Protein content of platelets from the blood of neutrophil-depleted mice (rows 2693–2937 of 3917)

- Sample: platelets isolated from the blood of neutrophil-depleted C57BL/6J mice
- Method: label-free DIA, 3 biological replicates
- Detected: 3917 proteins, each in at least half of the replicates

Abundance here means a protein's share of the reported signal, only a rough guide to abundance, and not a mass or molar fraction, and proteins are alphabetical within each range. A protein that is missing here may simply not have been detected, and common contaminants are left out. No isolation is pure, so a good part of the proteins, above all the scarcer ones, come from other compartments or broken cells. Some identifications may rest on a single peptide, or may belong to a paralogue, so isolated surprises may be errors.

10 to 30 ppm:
- Alanyl-tRNA editing protein Aarsd1 (Aarsd1)  known location: cytoplasm
- Iron-sulfur clusters transporter ABCB7, mitochondrial (Abcb7)  known location: mitochondrion
- Mitochondrial potassium channel ATP-binding subunit (Abcb8)  known location: mitochondrion
- ATP-binding cassette sub-family D member 3 (Abcd3)  known location: peroxisome
- Broad substrate specificity ATP-binding cassette transporter ABCG2 (Abcg2)  known location: cell membrane and apical cell membrane
- Palmitoyl-protein thioesterase ABHD10, mitochondrial (Abhd10)  known location: mitochondrion
- ADP-dependent glucokinase (Adpgk)  known location: secreted
- Aftiphilin (Aftph)  known location: cytoplasm and perinuclear region
- Anaphase-promoting complex subunit 4 (Anapc4)  known location: nucleus
- Angiopoietin-related protein 3 (Angptl3)  known location: secreted and cell projection
- Annexin A2 (Anxa2)  known location: secreted and extracellular space
- Serum amyloid P-component (Apcs)  known location: secreted
- Apolipoprotein C-IV (Apoc4)  known location: secreted
- E3 ubiquitin-protein ligase ARIH1 (Arih1)  known location: cytoplasm and nucleus
- Armadillo repeat-containing X-linked protein 3 (Armcx3)  known location: mitochondrion and cytoplasm
- Armadillo-like helical domain-containing protein 3 (Armh3)  known location: Golgi and cytoplasm
- Activating signal cointegrator 1 complex subunit 2 (Ascc2)  known location: nucleus
- Ubiquitin-like-conjugating enzyme ATG3 (Atg3)  known location: cytoplasm
- Beta-1,4-galactosyltransferase 7 (B4galt7)  known location: Golgi
- BRISC and BRCA1-A complex member 1 (Babam1)  known location: cytoplasm and nucleus
- Vesicle transport protein SEC20 (Bnip1)  known location: endoplasmic reticulum and mitochondrion
- BLOC-1-related complex subunit 6 (Borcs6)  known location: lysosome
- Bone marrow stromal antigen 2 (Bst2)  known location: Golgi and cell membrane
- Caprin-1 (Caprin1)  known location: cytoplasm and cytoplasmic ribonucleoprotein granule
- Coiled-coil domain-containing protein 22 (Ccdc22)  known location: endosome and cytoplasm
- Coiled-coil domain-containing protein 93 (Ccdc93)  known location: early endosome
- Cyclin-Y (Ccny)  known location: cell membrane
- Immunoglobulin superfamily member 2 (Cd101)  known location: membrane
- CD151 antigen (Cd151)  known location: cell membrane
- CD177 antigen (Cd177)  known location: cell membrane
- Cell surface glycoprotein CD200 receptor 1 (Cd200r1)  known location: cell membrane
- CD5 antigen-like (Cd5l)  known location: secreted and cytoplasm
- Anaphase-promoting complex subunit CDC26 (Cdc26)  known location: nucleus
- Centrin-2 (Cetn2)  known location: cytoplasm and cytoskeleton
- Putative glutathione-specific gamma-glutamylcyclotransferase 2 (Chac2)  known location: cytoplasm and cytosol
- Charged multivesicular body protein 7 (Chmp7)  known location: cytoplasm and nucleus
- Calcineurin B homologous protein 1 (Chp1)  known location: nucleus and cytoplasm
- Carbohydrate sulfotransferase 12 (Chst12)  known location: Golgi
- ATP-dependent Clp protease proteolytic subunit, mitochondrial (Clpp)  known location: mitochondrion
- Citramalyl-CoA lyase, mitochondrial (Clybl)  known location: mitochondrion
- C-Maf-inducing protein (Cmip)  known location: nucleus and cytoplasm
- COMM domain-containing protein 9 (Commd9)  known location: nucleus and cytoplasmic vesicle
- Casein kinase I isoform alpha (Csnk1a1)  known location: cytoplasm and cytoskeleton
- Cystatin-C (Cst3)  known location: secreted
- C-terminal-binding protein 2 (Ctbp2)  known location: nucleus and synapse
- Cytoplasmic tRNA 2-thiolation protein 2 (Ctu2)  known location: cytoplasm
- Cullin-3 (Cul3)  known location: nucleus and Golgi
- Homeobox protein cut-like 1 (Cux1)  known location: nucleus
- DDB1- and CUL4-associated factor 11 (Dcaf11)
- Probable ATP-dependent RNA helicase DDX17 (Ddx17/Ddx5)  known location: nucleus and nucleolus
- Derlin-2 (Derl2)  known location: endoplasmic reticulum
- Dihydroorotate dehydrogenase (quinone), mitochondrial (Dhodh)  known location: mitochondrion
- Dynein axonemal assembly factor 5 (Dnaaf5)  known location: cytoplasm and cytoplasmic granule
- DnaJ homolog subfamily B member 2 (Dnajb2)  known location: cytoplasm and nucleus
- DnaJ homolog subfamily C member 11 (Dnajc11)  known location: mitochondrion
- DnaJ homolog subfamily C member 5 (Dnajc5)  known location: cytoplasm and cytosol
- Deoxyribonuclease-1-like 1 (Dnase1l1)  known location: endoplasmic reticulum
- Dipeptidase 1 (Dpep1)  known location: apical cell membrane and cell projection
- Protein C-mannosyl-transferase DPY19L1 (Dpy19l1)  known location: endoplasmic reticulum
- Desmoplakin (Dsp)  known location: cell junction and desmosome
- Dynein light chain Tctex-type 1 (Dynlt1)  known location: Golgi and cytoplasm
- Endothelial differentiation-related factor 1 (Edf1)  known location: cytoplasm and nucleus
- Ectonucleotide pyrophosphatase/phosphodiesterase family member 1 (Enpp1)  known location: cell membrane and basolateral cell membrane
- ERC protein 2 (Erc2/Erc1)  known location: cytoplasm and synapse
- Coagulation factor VIII (F8)  known location: secreted and extracellular space
- Glycosaminoglycan xylosylkinase (Fam20b)  known location: Golgi
- Tumor necrosis factor receptor superfamily member 6 (Fas)  known location: cell membrane and membrane raft
- F-box/LRR-repeat protein 8 (Fbxl8)
- Fragile X messenger ribonucleoprotein 1 (Fmr1)  known location: cytoplasm and cytoplasmic ribonucleoprotein granule
- Formin-binding protein 1-like (Fnbp1l)  known location: cytoplasm and cytoskeleton
- FUN14 domain-containing protein 2 (Fundc2)  known location: mitochondrion and nucleus
- GDP-fucose protein O-fucosyltransferase 4 (Fut11)  known location: endoplasmic reticulum
- GRB2-associated-binding protein 1 (Gab1)
- GRB2-associated-binding protein 2 (Gab2)  known location: cytoplasm and cell membrane
- Glutaryl-CoA dehydrogenase, mitochondrial (Gcdh)  known location: mitochondrion
- Guanine nucleotide-binding protein-like 1 (Gnl1)
- Glucosamine 6-phosphate N-acetyltransferase (Gnpnat1)  known location: Golgi and endosome membrane
- Golgi-associated PDZ and coiled-coil motif-containing protein (Gopc)  known location: cytoplasm and Golgi
- Phosphatidylinositol-glycan-specific phospholipase D (Gpld1)  known location: secreted
- Gasdermin-D (Gsdmd)  known location: cytoplasm and cytosol
- Glutathione S-transferase kappa 1 (Gstk1)  known location: mitochondrion
- H-2 class I histocompatibility antigen, Q10 alpha chain (H2-Q10)  known location: membrane
- Factor VII-activating protease (Habp2)  known location: secreted
- Histidine--tRNA ligase, mitochondrial (Hars2)  known location: mitochondrion
- Heterogeneous nuclear ribonucleoprotein A1 (Hnrnpa1)  known location: nucleus and cytoplasm
- Estradiol 17-beta-dehydrogenase 11 (Hsd17b11)  known location: endoplasmic reticulum and lipid droplet
- (3R)-3-hydroxyacyl-CoA dehydrogenase (Hsd17b8)  known location: mitochondrion
- Inositol monophosphatase 2 (Impa2)  known location: cytoplasm
- Inositol 1,4,5-triphosphate receptor associated 2 (Irag2)  known location: cytoplasm and endoplasmic reticulum
- Interleukin-1 receptor-associated kinase 3 (Irak3)  known location: cytoplasm and nucleus
- Isochorismatase domain-containing protein 1 (Isoc1)
- E3 ubiquitin-protein ligase KCMF1 (Kcmf1)  known location: cytoplasm and late endosome
- Voltage-gated potassium channel subunit beta-1 (Kcnab1)  known location: cytoplasm and membrane
- Protein KHNYN (Khnyn)
- Kinesin-like protein KIF13A (Kif13a)  known location: Golgi and cytoplasm
- Importin subunit alpha-5 (Kpna1)  known location: cytoplasm and nucleus
- Kinectin (Ktn1)  known location: endoplasmic reticulum
- Ragulator complex protein LAMTOR3 (Lamtor3)  known location: late endosome membrane
- Lipopolysaccharide-binding protein (Lbp)  known location: secreted and cytoplasmic granule membrane
- Galectin-1 (Lgals1)  known location: secreted and extracellular space
- G-protein coupled receptor-associated protein LMBRD2 (Lmbrd2)  known location: cell membrane
- Lipase maturation factor 2 (Lmf2)  known location: endoplasmic reticulum
- Phosphatidate phosphatase LPIN2 (Lpin2)  known location: nucleus and cytoplasm
- Mannosyl-oligosaccharide 1,2-alpha-mannosidase IA (Man1a1)  known location: Golgi
- Lysosomal alpha-mannosidase (Man2b1)  known location: lysosome
- Mitogen-activated protein kinase kinase kinase 5 (Map3k5)  known location: cytoplasm and endoplasmic reticulum
- Multiple coagulation factor deficiency protein 2 homolog (Mcfd2)  known location: endoplasmic reticulum and Golgi
- Mapk-regulated corepressor-interacting protein 1 (Mcrip1)  known location: nucleus and cytoplasm
- Lactadherin (Mfge8)  known location: membrane and secreted
- Alpha-1,6-mannosyl-glycoprotein 2-beta-N-acetylglucosaminyltransferase (Mgat2)  known location: Golgi
- MICAL-like protein 2 (Micall2)  known location: cell membrane and cell junction
- Calcium uptake protein 2, mitochondrial (Micu2)  known location: mitochondrion
- Ubiquitin carboxyl-terminal hydrolase MINDY-2 (Mindy2)
- Methylmalonyl-CoA mutase, mitochondrial (Mmut)  known location: mitochondrion and cytoplasm
- Protein MON2 homolog (Mon2)  known location: early endosome membrane
- Mannose-6-phosphate isomerase (Mpi)  known location: cytoplasm
- Large ribosomal subunit protein bL12m (Mrpl12)  known location: mitochondrion
- Large ribosomal subunit protein uL16m (Mrpl16)  known location: mitochondrion
- Large ribosomal subunit protein uL3m (Mrpl3)  known location: mitochondrion
- Large ribosomal subunit protein mL41 (Mrpl41)  known location: mitochondrion
- Large ribosomal subunit protein bL9m (Mrpl9)  known location: mitochondrion
- RNA-binding protein Musashi homolog 2 (Msi2)  known location: cytoplasm
- Mitochondrial peptide methionine sulfoxide reductase (Msra)  known location: mitochondrion and cytoplasm
- NADH-ubiquinone oxidoreductase chain 4 (Mtnd4)  known location: mitochondrion
- Serine/threonine-protein kinase mTOR (Mtor)  known location: lysosome and endoplasmic reticulum
- Metaxin-2 (Mtx2)  known location: mitochondrion
- Multivesicular body subunit 12B (Mvb12b)  known location: endosome and late endosome membrane
- Mevalonate kinase (Mvk)  known location: cytoplasm and peroxisome
- Unconventional myosin-IXb (Myo9b)  known location: cytoplasm and cell cortex
- SH2/SH3 adapter protein Nck1 (Nck1)  known location: cytoplasm and endoplasmic reticulum
- NADH dehydrogenase [ubiquinone] 1 alpha subcomplex subunit 11 (Ndufa11)  known location: mitochondrion
- NADH dehydrogenase [ubiquinone] 1 beta subcomplex subunit 10 (Ndufb10)  known location: mitochondrion
- NADH dehydrogenase [ubiquinone] iron-sulfur protein 8, mitochondrial (Ndufs8)  known location: mitochondrion
- Serine/threonine-protein kinase Nek7 (Nek7)  known location: nucleus and cytoplasm
- Sialidase-3 (Neu3)  known location: cell membrane and membrane
- Nuclear factor of activated T-cells, cytoplasmic 1 (Nfatc1)  known location: cytoplasm and nucleus
- Cysteine desulfurase (Nfs1)  known location: mitochondrion
- Neuropilin-1 (Nrp1)  known location: mitochondrion and cell membrane
- Transforming growth factor beta activator LRRC33 (Nrros)  known location: cell membrane and endoplasmic reticulum
- Protein N-terminal asparagine amidohydrolase (Ntan1)  known location: cytoplasm
- NEDD8 ultimate buster 1 (Nub1)  known location: nucleus
- ADP-ribose pyrophosphatase, mitochondrial (Nudt9)  known location: mitochondrion
- Opioid growth factor receptor (Ogfr)  known location: cytoplasm and nucleus
- Calcium release-activated calcium channel protein 1 (Orai1)  known location: cell membrane and basolateral cell membrane
- Pannexin-1 (Panx1)  known location: cell membrane and endoplasmic reticulum
- Gamma-parvin (Parvg)  known location: cell junction and focal adhesion
- Propionyl-CoA carboxylase beta chain, mitochondrial (Pccb)  known location: mitochondrion
- Choline-phosphate cytidylyltransferase A (Pcyt1a/Pcyt1b)  known location: cytoplasm and cytosol
- 2',5'-phosphodiesterase 12 (Pde12)  known location: mitochondrion
- [Pyruvate dehydrogenase (acetyl-transferring)] kinase isozyme 1, mitochondrial (Pdk1)  known location: mitochondrion
- Peroxisomal ATPase PEX1 (Pex1)  known location: cytoplasm and cytosol
- Phosphorylase b kinase regulatory subunit beta (Phkb)  known location: cell membrane
- Phosphatidylinositol 4-kinase type 2-beta (Pi4k2b)  known location: cytoplasm and cytosol
- Phosphoinositide 3-kinase regulatory subunit 4 (Pik3r4)  known location: late endosome and cytoplasmic vesicle
- Type 2 phosphatidylinositol 4,5-bisphosphate 4-phosphatase (Pip4p2)  known location: late endosome membrane and lysosome
- PITH domain-containing protein 1 (Pithd1)  known location: cytoplasm
- Membrane-associated phosphatidylinositol transfer protein 2 (Pitpnm2)  known location: endomembrane system and cytoplasm
- Protein O-glucosyltransferase 1 (Poglut1)  known location: endoplasmic reticulum
- Phosphopantothenate--cysteine ligase (Ppcs)
- Serine/threonine-protein phosphatase 2B catalytic subunit beta isoform (Ppp3cb)  known location: cytoplasm
- Palmitoyl-protein thioesterase 1 (Ppt1)  known location: lysosome and secreted
- 5'-AMP-activated protein kinase subunit beta-1 (Prkab1)
- Phosphoribosyl pyrophosphate synthase-associated protein 1 (Prpsap1)
- Proteasome assembly chaperone 4 (Psmg4)
- Phosphatidylinositol 3,4,5-trisphosphate 3-phosphatase and dual-specificity protein phosphatase PTEN (Pten)  known location: cytoplasm and nucleus
- Prostaglandin reductase 1 (Ptgr1)  known location: cytoplasm
- Receptor-type tyrosine-protein phosphatase alpha (Ptpra)  known location: cell membrane and cell junction
- Putative peptidyl-tRNA hydrolase PTRHD1 (Ptrhd1)
- Protein Njmu-R1 (Q9CYI0)
- Ras-related protein Rab-36 (Rab36)  known location: Golgi
- Rab5 GDP/GTP exchange factor (Rabgef1)  known location: cytoplasm and early endosome
- Ras-related C3 botulinum toxin substrate 2 (Rac2)  known location: cytoplasm and membrane
- RalA-binding protein 1 (Ralbp1)  known location: cell membrane and cytoplasm
- Ras-specific guanine nucleotide-releasing factor RalGPS2 (Ralgps2)  known location: cytoplasm and cell membrane
- Ran-binding protein 10 (Ranbp10)  known location: cytoplasm and nucleus
- Serine hydrolase RBBP9 (Rbbp9)
- Retinol-binding protein 4 (Rbp4)  known location: secreted
- Protein RCC2 (Rcc2)  known location: nucleus and nucleolus
- RING finger and CHY zinc finger domain-containing protein 1 (Rchy1)  known location: nucleus and cytoplasm
- Retinol dehydrogenase 13 (Rdh13)  known location: mitochondrion
- Regulator of microtubule dynamics protein 3 (Rmdn3)  known location: mitochondrion and cytoplasm
- Ribonuclease 4 (Rnase4)  known location: secreted
- E3 ubiquitin-protein ligase RNF31 (Rnf31)  known location: cytoplasm
- Large ribosomal subunit protein uL13 (Rpl13a)  known location: cytoplasm
- Large ribosomal subunit protein eL14 (Rpl14)  known location: cytoplasm
- Large ribosomal subunit protein eL18 (Rpl18)  known location: cytoplasm and cytosol
- Large ribosomal subunit protein eL20 (Rpl18a)  known location: cytoplasm
- Large ribosomal subunit protein eL32 (Rpl32)  known location: cytoplasm
- Large ribosomal subunit protein eL8 (Rpl7a)  known location: cytoplasm
- Small ribosomal subunit protein uS15 (Rps13)  known location: cytoplasm and nucleus
- Small ribosomal subunit protein uS12 (Rps23)  known location: cytoplasm and cytosol
- RUS family member 1 (Rusf1)  known location: membrane
- Sterile alpha motif domain-containing protein 9-like (Samd9l)  known location: early endosome and mitochondrion
- Small COPII coat GTPase SAR1A (Sar1a)  known location: endoplasmic reticulum and Golgi
- Lysosome membrane protein 2 (Scarb2)  known location: lysosome
- Short coiled-coil protein (Scoc)  known location: Golgi and cytoplasm
- Secernin-2 (Scrn2)
- Succinate dehydrogenase cytochrome b560 subunit, mitochondrial (Sdhc)  known location: mitochondrion
- Protein transport protein Sec16A (Sec16a)  known location: endoplasmic reticulum and Golgi
- Semaphorin-4D (Sema4d)  known location: cell membrane
- SID1 transmembrane family member 2 (Sidt2)  known location: lysosome and cell membrane
- Suppressor of IKBKE 1 (Sike1)  known location: cytoplasm
- Solute carrier family 12 member 6 (Slc12a6)  known location: cell membrane and basolateral cell membrane
- Mitochondrial dicarboxylate carrier (Slc25a10)  known location: mitochondrion
- Spermine synthase (Sms)
- SPARC-like protein 1 (Sparcl1)  known location: secreted and extracellular space
- Spermatogenesis-associated protein 13 (Spata13)  known location: cytoplasm and cell projection
- Sequestosome-1 (Sqstm1)  known location: cytoplasmic vesicle and autophagosome
- SLIT-ROBO Rho GTPase-activating protein 3 (Srgap3)
- CMP-N-acetylneuraminate-beta-galactosamide-alpha-2,3-sialyltransferase 1 (St3gal1)  known location: Golgi and secreted
- Serine/threonine-protein kinase 17B (Stk17b)  known location: nucleus and cell membrane
- Syntaxin-18 (Stx18)  known location: endoplasmic reticulum and Golgi
- Synaptophysin-like protein 1 (Sypl1)  known location: cytoplasmic vesicle membrane and melanosome
- Translational activator of cytochrome c oxidase 1 (Taco1)  known location: mitochondrion
- Serine/threonine-protein kinase TAO2 (Taok2)  known location: cytoplasmic vesicle membrane and cytoplasm
- TBC1 domain family member 10B (Tbc1d10b)  known location: cytoplasm
- Transcription elongation factor A protein 1 (Tcea1)  known location: nucleus
- Transcription factor A, mitochondrial (Tfam)  known location: mitochondrion and nucleus
- Transmembrane 9 superfamily member 4 (Tm9sf4)  known location: membrane and Golgi
- Transmembrane protein 40 (Tmem40)  known location: membrane
- Thioredoxin-related transmembrane protein 4 (Tmx4)  known location: nucleus and endoplasmic reticulum
- Transportin-2 (Tnpo2)  known location: cytoplasm and nucleus
- Mitochondrial import receptor subunit TOM22 homolog (Tomm22)  known location: mitochondrion
- Torsin-1A-interacting protein 2 (Tor1aip2)  known location: endoplasmic reticulum and nucleus
- Two pore calcium channel protein 1 (Tpcn1)  known location: lysosome and endosome membrane
- TraB domain-containing protein (Trabd)
- TNF receptor-associated factor 5 (Traf5)  known location: cytoplasm and cytosol
- E3 ubiquitin-protein ligase TRIM58 (Trim58)
- Gamma-tubulin complex component 2 (Tubgcp2)  known location: cytoplasm and cytoskeleton
- Gamma-tubulin complex component 3 (Tubgcp3)  known location: cytoplasm and cytoskeleton
- Thioredoxin domain-containing protein 12 (Txndc12)  known location: endoplasmic reticulum
- Ubiquitin conjugation factor E4 B (Ube4b)  known location: cytoplasm and nucleus
- UBX domain-containing protein 6 (Ubxn6)  known location: cytoplasm and cytosol
- Ubiquitin recognition factor in ER-associated degradation protein 1 (Ufd1)  known location: nucleus and cytoplasm
- Serine/threonine-protein kinase ULK3 (Ulk3)  known location: cytoplasm
- Uridine 5'-monophosphate synthase (Umps)
- Uroporphyrinogen-III synthase (Uros)  known location: cytoplasm and cytosol
- Ubiquitin carboxyl-terminal hydrolase 19 (Usp19)  known location: endoplasmic reticulum
- Ubiquitin carboxyl-terminal hydrolase 25 (Usp25)  known location: cytoplasm and nucleus
- Ubiquitin carboxyl-terminal hydrolase 54 (Usp54)
- Ubiquitin carboxyl-terminal hydrolase 8 (Usp8)  known location: cytoplasm and nucleus
- UV radiation resistance-associated protein (Uvrag)  known location: late endosome and lysosome
- Xaa-Pro aminopeptidase 3 (Xpnpep3)  known location: mitochondrion and cytoplasm
- Exportin-4 (Xpo4)  known location: cytoplasm and nucleus
- Exportin-7 (Xpo7)  known location: cytoplasm and nucleus